**Schizosaccharomyces pombe gld1, Glycerol dehydrogenase 1**

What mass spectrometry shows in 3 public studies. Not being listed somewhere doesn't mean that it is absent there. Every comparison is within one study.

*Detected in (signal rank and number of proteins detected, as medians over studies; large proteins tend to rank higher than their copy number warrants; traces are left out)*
cultured cells; #1700 of 3000 (2 studies, 1600 to 1700)

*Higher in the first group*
phosphate-free medium for 4 h vs before starvation — Schizosaccharomyces pombe whole-cell lysates — 3.8×
phosphate-free medium for 8 h vs before starvation — Schizosaccharomyces pombe whole-cell lysates — 5.4×
phosphate-free medium for 12 h vs before starvation — Schizosaccharomyces pombe whole-cell lysates — 5.8×
phosphate-free medium for 24 h vs before starvation — Schizosaccharomyces pombe whole-cell lysates — 6.5×